## Homo sapiens GNB2L1 (Guanine nucleotide-binding protein subunit beta-2-like 1) [D6RF23]

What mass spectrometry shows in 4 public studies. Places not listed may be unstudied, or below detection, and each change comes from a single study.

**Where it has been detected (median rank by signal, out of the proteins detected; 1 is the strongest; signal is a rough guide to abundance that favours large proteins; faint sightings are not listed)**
- prostate tumor orthograft (Homo sapiens with Mus musculus) | no. 930 of 3100 (1 study)
- HaCaT cells | no. 2800 of 8400 (1 study)
- U-87 MG cells | no. 3400 of 7400 (1 study)
- A549 cells | no. 4200 of 8200 (1 study)
- RKO cells | no. 4600 of 7400 (1 study)
- MCF7 cells | no. 5600 of 8300 (1 study)

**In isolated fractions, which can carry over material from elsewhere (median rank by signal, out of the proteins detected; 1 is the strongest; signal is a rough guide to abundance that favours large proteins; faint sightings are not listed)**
- NCI-H2081 cells, culture medium | no. 71 of 1400 (1 study)
- HCC4018 cells, culture medium | no. 92 of 1500 (1 study)
- HBEC34-KT cells, culture medium | no. 240 of 1400 (1 study)

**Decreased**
- 500 nM brequinar (7 days) vs DMSO — human PaTu-8902 pancreatic cancer cells — 1.9-fold (n=3)
- 5 uM brequinar (7 days) vs DMSO — human PaTu-8902 pancreatic cancer cells — 2.6-fold (n=3)